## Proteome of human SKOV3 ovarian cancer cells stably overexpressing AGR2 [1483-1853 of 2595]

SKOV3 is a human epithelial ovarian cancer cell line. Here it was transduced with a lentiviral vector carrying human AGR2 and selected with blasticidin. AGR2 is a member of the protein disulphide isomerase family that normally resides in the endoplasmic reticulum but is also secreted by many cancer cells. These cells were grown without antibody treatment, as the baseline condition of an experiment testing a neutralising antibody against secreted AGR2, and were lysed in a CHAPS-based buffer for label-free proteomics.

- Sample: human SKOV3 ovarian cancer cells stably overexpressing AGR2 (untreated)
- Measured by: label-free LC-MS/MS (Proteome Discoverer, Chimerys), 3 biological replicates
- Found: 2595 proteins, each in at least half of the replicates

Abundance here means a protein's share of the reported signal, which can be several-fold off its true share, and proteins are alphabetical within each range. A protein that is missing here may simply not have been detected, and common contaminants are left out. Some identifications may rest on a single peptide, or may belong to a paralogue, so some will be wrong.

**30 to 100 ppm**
symbol	protein_name
ACOT9	Acyl-coenzyme A thioesterase 9, mitochondrial
ANP32E	Acidic leucine-rich nuclear phosphoprotein 32 family member E
ARL6IP5	PRA1 family protein 3
ARPC5L	Actin-related protein 2/3 complex subunit 5-like protein
ATG3	Ubiquitin-like-conjugating enzyme ATG3
ATP1B1	Sodium/potassium-transporting ATPase subunit beta-1
ATP5MK	ATP synthase F(0) complex subunit k, mitochondrial
ATP6V1B2	V-type proton ATPase subunit B, brain isoform
ATP6V1C1	V-type proton ATPase subunit C 1
ATP6V1E1	V-type proton ATPase subunit E 1
BAG3	BAG family molecular chaperone regulator 3
BAX	Apoptosis regulator BAX
CAV1	Caveolin-1
CBX1	Chromobox protein homolog 1
CD9	CD9 antigen
CDC5L	Cell division cycle 5-like protein
CGGBP1	CGG triplet repeat-binding protein 1
CHMP2B	Charged multivesicular body protein 2b
CNOT9	CCR4-NOT transcription complex subunit 9
COMMD9	COMM domain-containing protein 9
COPS6	COP9 signalosome complex subunit 6
CTBP2	C-terminal-binding protein 2
DHFR	Dihydrofolate reductase
DPM1	Dolichol-phosphate mannosyltransferase subunit 1
DRAP1	Dr1-associated corepressor
EIF3K	Eukaryotic translation initiation factor 3 subunit K
EPS15L1	Epidermal growth factor receptor substrate 15-like 1
FKBP9	Peptidyl-prolyl cis-trans isomerase FKBP9
GIPC1	PDZ domain-containing protein GIPC1
GSTM3	Glutathione S-transferase Mu 3
HACD3	Very-long-chain (3R)-3-hydroxyacyl-CoA dehydratase 3
HIP1R	Huntingtin-interacting protein 1-related protein
HMOX2	Heme oxygenase 2
HNRNPH2	Heterogeneous nuclear ribonucleoprotein H2
IDE	Insulin-degrading enzyme
KPNA1	Importin subunit alpha-5
LUZP1	Leucine zipper protein 1
MAGED2	Melanoma-associated antigen D2
MOB4	MOB-like protein phocein
MRPL1	Large ribosomal subunit protein uL1m
MRPS27	Small ribosomal subunit protein mS27
NELFCD	Negative elongation factor C/D
NSF	Vesicle-fusing ATPase
NUP58	Nucleoporin p58/p45
NXF1	Nuclear RNA export factor 1
OPA1	Dynamin-like GTPase OPA1, mitochondrial
PELO	Protein pelota homolog
PLCB3	1-phosphatidylinositol 4,5-bisphosphate phosphodiesterase beta-3
PLXNB2	Plexin-B2
PMPCA	Mitochondrial-processing peptidase subunit alpha
POFUT1	GDP-fucose protein O-fucosyltransferase 1
PPP3CA	Protein phosphatase 3 catalytic subunit alpha
PREP	Prolyl endopeptidase
PURA	Transcriptional activator protein Pur-alpha
RAD50	DNA repair protein RAD50
RFC3	Replication factor C subunit 3
RHOC	Rho-related GTP-binding protein RhoC
RPRD1B	Regulation of nuclear pre-mRNA domain-containing protein 1B
SBDS	Ribosome maturation protein SBDS
SCCPDH	Saccharopine dehydrogenase-like oxidoreductase
SCFD1	Sec1 family domain-containing protein 1
SCRN1	Secernin-1
SEC23B	Protein transport protein Sec23B
SGPP1	Sphingosine-1-phosphate phosphatase 1
SMCHD1	Structural maintenance of chromosomes flexible hinge domain-containing protein 1
SNRPB2	U2 small nuclear ribonucleoprotein B''
SNRPD1	Small nuclear ribonucleoprotein Sm D1
SNRPE	Small nuclear ribonucleoprotein E
SNU13	NHP2-like protein 1
SNX12	Sorting nexin-12
SPCS3	Signal peptidase complex subunit 3
SRM	Spermidine synthase
SRPK1	SRSF protein kinase 1
STUB1	E3 ubiquitin-protein ligase CHIP
STX5	Syntaxin-5
SZRD1	SUZ RNA-binding domain-containing
TIPRL	TIP41-like protein
TMCO1	Calcium load-activated calcium channel
TMEM109	Voltage-gated monoatomic cation channel TMEM109
TMPO	Lamina-associated polypeptide 2, isoform alpha
TPM1	Tropomyosin alpha-1 chain
TRIR	Telomerase RNA component interacting RNase
TSFM	Elongation factor Ts, mitochondrial
VPS4A	Vacuolar protein sorting-associated protein 4A
WASF2	Actin-binding protein WASF2
WDR11	WD repeat-containing protein 11
WDR82	WD repeat-containing protein 82
XRCC1	DNA repair protein XRCC1
YBX3	Y-box-binding protein 3

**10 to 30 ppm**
symbol	name
ABCF2	ATP-binding cassette sub-family F member 2
ABHD10	Palmitoyl-protein thioesterase ABHD10, mitochondrial
ACBD3	Golgi resident protein GCP60
ACYP1	Acylphosphatase-1
ADAM10	Disintegrin and metalloproteinase domain-containing protein 10
ADI1	Acireductone dioxygenase
AIMP2	Aminoacyl tRNA synthase complex-interacting multifunctional protein 2
AP1M1	AP-1 complex subunit mu-1
AP2A1	AP-2 complex subunit alpha-1
ARFIP1	Arfaptin-1
ARHGAP17	Rho GTPase-activating protein 17
ARHGEF2	Rho guanine nucleotide exchange factor 2
ARL6IP4	ADP-ribosylation factor-like protein 6-interacting protein 4
ARL8B	ADP-ribosylation factor-like protein 8B
ARMC6	Armadillo repeat-containing protein 6
ARMT1	Damage-control phosphatase ARMT1
ATG7	Ubiquitin-like modifier-activating enzyme ATG7
ATP5MJ	ATP synthase F(0) complex subunit j, mitochondrial
ATXN2	Ataxin-2
BAG6	Large proline-rich protein BAG6
BCAM	Basal cell adhesion molecule
BRD4	Bromodomain-containing protein 4
C11orf98	Uncharacterized protein C11orf98
C3	Complement C3
CA2	Carbonic anhydrase 2
CARS1	Cysteine--tRNA ligase, cytoplasmic
CASP7	Caspase-7
CBFB	Core-binding factor subunit beta
CCDC22	Coiled-coil domain-containing protein 22
CCNB1	G2/mitotic-specific cyclin-B1
CDC123	Translation initiation factor eIF2 assembly protein
CDK5RAP3	CDK5 regulatory subunit-associated protein 3
CERS2	Ceramide synthase 2
CFAP20	Cilia- and flagella-associated protein 20
CHERP	Calcium homeostasis endoplasmic reticulum protein
CHURC1	Protein Churchill
CIP2A	Protein CIP2A
CISD2	CDGSH iron-sulfur domain-containing protein 2
CLPP	ATP-dependent Clp protease proteolytic subunit, mitochondrial
CLPTM1	Putative lipid scramblase CLPTM1
CNOT1	CCR4-NOT transcription complex subunit 1
COMMD2	COMM domain-containing protein 2
COX6C	Cytochrome c oxidase subunit 6C
CPT1A	Carnitine O-palmitoyltransferase 1, liver isoform
CREB1	Cyclic AMP-responsive element-binding protein 1
CRKL	Crk-like protein
CSNK2A2	Casein kinase II subunit alpha'
CSTF3	Cleavage stimulation factor subunit 3
CUL2	Cullin-2
CUL4A	Cullin-4A
DCTD	Deoxycytidylate deaminase
DDX23	Probable ATP-dependent RNA helicase DDX23
DFFA	DNA fragmentation factor subunit alpha
DLG1	Disks large homolog 1
DNAJB11	DnaJ homolog subfamily B member 11
DNAJC5	DnaJ homolog subfamily C member 5
DNPH1	5-hydroxymethyl-dUMP N-hydrolase
DPY30	Protein dpy-30 homolog
DST	Dystonin
DYNLL2	Dynein light chain 2, cytoplasmic
EIF2B2	Translation initiation factor eIF2B subunit beta
EIF2B3	Translation initiation factor eIF2B subunit gamma
EIF4A3	Eukaryotic initiation factor 4A-III
ELMOD2	ELMO domain-containing protein 2
EMC1	ER membrane protein complex subunit 1
EMC2	ER membrane protein complex subunit 2
ENOPH1	Enolase-phosphatase E1
EPB41L1	Band 4.1-like protein 1
ERGIC1	Endoplasmic reticulum-Golgi intermediate compartment protein 1
ERI3	ERI1 exoribonuclease 3
FAM114A1	Protein NOXP20
FAM3C	Protein FAM3C
FDX1	Adrenodoxin, mitochondrial
FGF2	Fibroblast growth factor 2
FKBP5	Peptidyl-prolyl cis-trans isomerase FKBP5
FKBP8	Peptidyl-prolyl cis-trans isomerase FKBP8
FN3KRP	Ketosamine-3-kinase
FNTA	Protein farnesyltransferase/geranylgeranyltransferase type-1 subunit alpha
FRG1	Protein FRG1
FTO	Alpha-ketoglutarate-dependent dioxygenase FTO
GCLC	Glutamate--cysteine ligase catalytic subunit
GCSH	Glycine cleavage system H protein, mitochondrial
GMDS	GDP-mannose 4,6 dehydratase
GMPPB	Mannose-1-phosphate guanylyltransferase catalytic subunit beta
GNB1L	Guanine nucleotide-binding protein subunit beta-like protein 1
GNB2	Guanine nucleotide-binding protein G(I)/G(S)/G(T) subunit beta-2
GNL1	Guanine nucleotide-binding protein-like 1
GOLGB1	Golgin subfamily B member 1
GPKOW	G-patch domain and KOW motifs-containing protein
GRWD1	Glutamate-rich WD repeat-containing protein 1
H2BC12	Histone H2B type 1-K
HACD2	Very-long-chain (3R)-3-hydroxyacyl-CoA dehydratase 2
HAGH	Hydroxyacylglutathione hydrolase, mitochondrial
HDAC2	Histone deacetylase 2
HECTD1	E3 ubiquitin-protein ligase HECTD1
HGH1	Protein HGH1 homolog
HIKESHI	Protein Hikeshi
HMGN1	Non-histone chromosomal protein HMG-14
HNRNPUL2	Heterogeneous nuclear ribonucleoprotein U-like protein 2
HOOK3	Protein Hook homolog 3
HPCAL1	Hippocalcin-like protein 1
HPF1	Histone PARylation factor 1
IAH1	Isoamyl acetate-hydrolyzing esterase 1 homolog
IDH2	Isocitrate dehydrogenase [NADP], mitochondrial
IDH3B	Isocitrate dehydrogenase [NAD] subunit beta, mitochondrial
IDI1	Isopentenyl-diphosphate Delta-isomerase 1
INPPL1	Phosphatidylinositol 3,4,5-trisphosphate 5-phosphatase 2
KANK2	KN motif and ankyrin repeat domain-containing protein 2
KIF2A	Kinesin-like protein KIF2A
KIF2C	Kinesin-like protein KIF2C
KIF4A	Chromosome-associated kinesin KIF4A
LARP4	La-related protein 4
LSM14A	Protein LSM14 homolog A
LSM2	U6 snRNA-associated Sm-like protein LSm2
LSM8	U6 snRNA-associated Sm-like protein LSm8
MAP4K4	Mitogen-activated protein kinase kinase kinase kinase 4
MAPK14	Mitogen-activated protein kinase 14
MAPRE2	Microtubule-associated protein RP/EB family member 2
MCCC2	Methylcrotonoyl-CoA carboxylase beta chain, mitochondrial
MEMO1	Protein MEMO1
MESD	LRP chaperone MESD
MPG	DNA-3-methyladenine glycosylase
MRPL11	Large ribosomal subunit protein uL11m
MRPL15	Large ribosomal subunit protein uL15m
MRPL19	Large ribosomal subunit protein bL19m
MRPL23	Large ribosomal subunit protein uL23m
MRPL38	Large ribosomal subunit protein mL38
MRPL46	Large ribosomal subunit protein mL46
MRPL58	Large ribosomal subunit protein mL62
MRPS28	Small ribosomal subunit protein bS1m
MRPS9	Small ribosomal subunit protein uS9m
MTHFD2	Bifunctional methylenetetrahydrofolate dehydrogenase/cyclohydrolase, mitochondrial
NAGK	N-acetyl-D-glucosamine kinase
NAPRT	Nicotinate phosphoribosyltransferase
NCAPG	Condensin complex subunit 3
NDC80	Kinetochore protein NDC80 homolog
NELFE	Negative elongation factor E
NFIC	Nuclear factor 1 C-type
NME6	Nucleoside diphosphate kinase 6
NOB1	RNA-binding protein NOB1
NRBP1	Nuclear receptor-binding protein
NSDHL	Sterol-4-alpha-carboxylate 3-dehydrogenase, decarboxylating
NT5C2	Cytosolic purine 5'-nucleotidase
NTMT1	N-terminal Xaa-Pro-Lys N-methyltransferase 1
NUDT4B	Diphosphoinositol polyphosphate phosphohydrolase NUDT4B
NUDT9	ADP-ribose pyrophosphatase, mitochondrial
NUFIP2	FMR1-interacting protein NUFIP2
NUP153	Nuclear pore complex protein Nup153
NUP155	Nuclear pore complex protein Nup155
NUP205	Nuclear pore complex protein Nup205
NUP214	Nuclear pore complex protein Nup214
NUP62	Nuclear pore glycoprotein p62
NXN	Nucleoredoxin
OCIAD2	OCIA domain-containing protein 2
P4HA1	Prolyl 4-hydroxylase subunit alpha-1
PABPN1	Polyadenylate-binding protein 2
PAK1	Serine/threonine-protein kinase PAK 1
PAPSS1	Bifunctional 3'-phosphoadenosine 5'-phosphosulfate synthase 1
PARD3	Partitioning defective 3 homolog
PAXX	Protein PAXX
PC	Pyruvate carboxylase, mitochondrial
PCBP3	Poly(rC)-binding protein 3
PDHX	Pyruvate dehydrogenase protein X component, mitochondrial
PDPR	Pyruvate dehydrogenase phosphatase regulatory subunit, mitochondrial
PEX14	Peroxisomal membrane protein PEX14
PHGDH	D-3-phosphoglycerate dehydrogenase
PHLDB1	Pleckstrin homology-like domain family B member 1
PHPT1	14 kDa phosphohistidine phosphatase
PITHD1	PITH domain-containing protein 1
PLP2	Proteolipid protein 2
PM20D2	Xaa-Arg dipeptidase
PMVK	Phosphomevalonate kinase
PNPT1	Polyribonucleotide nucleotidyltransferase 1, mitochondrial
POLA2	DNA polymerase alpha subunit B
POLDIP3	Polymerase delta-interacting protein 3
POLE3	DNA polymerase epsilon subunit 3
POLR2C	DNA-directed RNA polymerase II subunit RPB3
POMP	Proteasome maturation protein
PPIH	Peptidyl-prolyl cis-trans isomerase H
PPP1R1B	Protein phosphatase 1 regulatory subunit 1B
PPP1R2	Protein phosphatase inhibitor 2
PPP1R8	Nuclear inhibitor of protein phosphatase 1
PPP3R1	Calcineurin subunit B type 1
PPP4R1	Serine/threonine-protein phosphatase 4 regulatory subunit 1
PPP4R2	Serine/threonine-protein phosphatase 4 regulatory subunit 2
PPP6R1	Serine/threonine-protein phosphatase 6 regulatory subunit 1
PPT1	Palmitoyl-protein thioesterase 1
PRKAA1	5'-AMP-activated protein kinase catalytic subunit alpha-1
PROSER2	Proline and serine-rich protein 2
PRPF3	U4/U6 small nuclear ribonucleoprotein Prp3
PRPF31	U4/U6 small nuclear ribonucleoprotein Prp31
PRPSAP1	Phosphoribosyl pyrophosphate synthase-associated protein 1
PSMB8	Proteasome subunit beta type-8
PSME3IP1	PSME3-interacting protein
PTMS	Parathymosin
PTTG1IP	Pituitary tumor-transforming gene 1 protein-interacting protein
PUDP	Pseudouridine-5'-phosphatase
PURB	Transcriptional regulator protein Pur-beta
QDPR	Dihydropteridine reductase
QKI	KH domain-containing RNA-binding protein QKI
QRICH1	Transcriptional regulator QRICH1
RAB23	Ras-related protein Rab-23
RAB6A	Ras-related protein Rab-6A
RAI14	Ankycorbin
RAP1A	Ras-related protein Rap-1A
RB1	Retinoblastoma-associated protein
RBM14	RNA-binding protein 14
RCN2	Reticulocalbin-2
RDH11	Retinol dehydrogenase 11
REPS1	RalBP1-associated Eps domain-containing protein 1
RFC1	Replication factor C subunit 1
RGS10	Regulator of G-protein signaling 10
RNASET2	Ribonuclease T2
RNPS1	RNA-binding protein with serine-rich domain 1
ROCK1	Rho-associated protein kinase 1
RPA3	Replication protein A 14 kDa subunit
RPS27L	Ribosomal protein eS27-like
RRAS	Ras-related protein R-Ras
RRM2	Ribonucleoside-diphosphate reductase subunit M2
RTL8C	Retrotransposon Gag-like protein 8C
SAAL1	Protein SAAL1
SACM1L	Phosphatidylinositol-3-phosphatase SAC1
SAP30BP	SAP30-binding protein
SDF4	45 kDa calcium-binding protein
SERF2	Small EDRK-rich factor 2
SERPINB1	Leukocyte elastase inhibitor
SF3B4	Splicing factor 3B subunit 4
SH3GLB1	Endophilin-B1
SHMT1	Serine hydroxymethyltransferase, cytosolic
SLC25A1	Tricarboxylate transport protein, mitochondrial
SLC25A6	ADP/ATP translocase 3
SLC35F6	Solute carrier family 35 member F6
SLC39A7	Zinc transporter SLC39A7
SNX27	Sorting nexin-27
SPATS2L	SPATS2-like protein
SPCS1	Signal peptidase complex subunit 1
SPTLC1	Serine palmitoyltransferase 1
SRP19	Signal recognition particle 19 kDa protein
SRXN1	Sulfiredoxin-1
STIM1	Stromal interaction molecule 1
STK24	Serine/threonine-protein kinase 24
STK39	STE20/SPS1-related proline-alanine-rich protein kinase
STRN	Striatin
STXBP3	Syntaxin-binding protein 3
SURF4	Surfeit locus protein 4
SYNM	Synemin
TAF15	TATA-binding protein-associated factor 2N
TBCC	Tubulin-specific chaperone C
TCERG1	Transcription elongation regulator 1
TFAM	Transcription factor A, mitochondrial
TGFB1I1	Transforming growth factor beta-1-induced transcript 1 protein
THUMPD1	THUMP domain-containing protein 1
THUMPD3	tRNA (guanine(6)-N(2))-methyltransferase THUMP3
THYN1	Thymocyte nuclear protein 1
TIA1	Cytotoxic granule associated RNA binding protein TIA1
TIAL1	Nucleolysin TIAR
TJP1	Tight junction protein 1
TMA16	Translation machinery-associated protein 16
TMED7	Transmembrane emp24 domain-containing protein 7
TRMT112	Multifunctional methyltransferase subunit TRM112-like protein
TTC1	Tetratricopeptide repeat protein 1
TTC4	Tetratricopeptide repeat protein 4
TTLL12	Tubulin--tyrosine ligase-like protein 12
TUBB2A	Tubulin beta-2A chain
TXLNG	Gamma-taxilin
UBE2H	Ubiquitin-conjugating enzyme E2 H
UBFD1	Ubiquitin domain-containing protein UBFD1
UBLCP1	Ubiquitin-like domain-containing CTD phosphatase 1
UBQLN1	Ubiquilin-1
UBQLN2	Ubiquilin-2
UFC1	Ubiquitin-fold modifier-conjugating enzyme 1
UFL1	E3 UFM1-protein ligase 1
UQCRC1	Cytochrome b-c1 complex subunit 1, mitochondrial
UQCRFS1P1	Putative cytochrome b-c1 complex subunit Rieske-like protein 1
UROD	Uroporphyrinogen decarboxylase
USP24	Ubiquitin carboxyl-terminal hydrolase 24
VAV2	Guanine nucleotide exchange factor VAV2
XPO5	Exportin-5
XPO7	Exportin-7
YRDC	Threonylcarbamoyl-AMP synthase
ZC3HAV1	Zinc finger CCCH-type antiviral protein 1
ZNF706	Zinc finger protein 706